**WD repeat-containing protein 55 homolog (CG14722) in Drosophila melanogaster [Q8T088]**

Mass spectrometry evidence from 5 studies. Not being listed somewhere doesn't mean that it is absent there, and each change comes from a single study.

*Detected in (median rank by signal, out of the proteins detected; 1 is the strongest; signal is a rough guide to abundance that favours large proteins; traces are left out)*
  male accessory gland: no. 340 of 1600 (1 study)
  larva: no. 2500 of 5000 (1 study)
  testis: no. 2700 of 5700 (1 study)
  prepupa: no. 3300 of 6900 (1 study)
  S2R+ cells: no. 2800 of 4200 (1 study)

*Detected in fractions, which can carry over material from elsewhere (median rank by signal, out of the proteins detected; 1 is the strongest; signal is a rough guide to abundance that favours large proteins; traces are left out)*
  L2-4 cells, final pellet: no. 640 of 3300 (1 study)